== Equus caballus LIMD1, LIM domains containing 1 [ENSECAP00000021656] ==

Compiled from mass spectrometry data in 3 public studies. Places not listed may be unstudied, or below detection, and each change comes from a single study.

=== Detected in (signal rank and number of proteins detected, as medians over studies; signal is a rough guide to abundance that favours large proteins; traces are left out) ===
• myofibroblasts	#590 of 3200 (1 study)
• left ventricle	#2000 of 4500 (1 study)
• right ventricle	#2000 of 4600 (1 study)
• left atrium	#2100 of 4500 (1 study)
• right atrium	#2400 of 4800 (1 study)
• deep digital flexor tendon	#2700 of 3900 (1 study)
• superficial digital flexor tendon	#2900 of 4600 (1 study)